**B2R8U0 cDNA, FLJ94063, highly similar to Homo sapiens activating transcription factor 7 (ATF7), mRNA, Homo sapiens**

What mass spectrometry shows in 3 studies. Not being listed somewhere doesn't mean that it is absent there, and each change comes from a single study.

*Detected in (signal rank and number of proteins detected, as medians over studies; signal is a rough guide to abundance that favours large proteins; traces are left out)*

  HEK293 cells [no. 5200 of 8200 (1 study)]

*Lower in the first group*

  HSV-1 infection 48 h vs 0 h [human gingival fibroblasts cultured in vitro]: 1.5x (n=3)
  HSV-1 infection 72 h vs 0 h [human gingival fibroblasts cultured in vitro]: 1.9x (n=3)

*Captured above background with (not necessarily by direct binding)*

  PLPBP co-immunoprecipitation vs control IgG [co-immunoprecipitations from human HEK293 cells]: quantified only in PLPBP IP (n=4)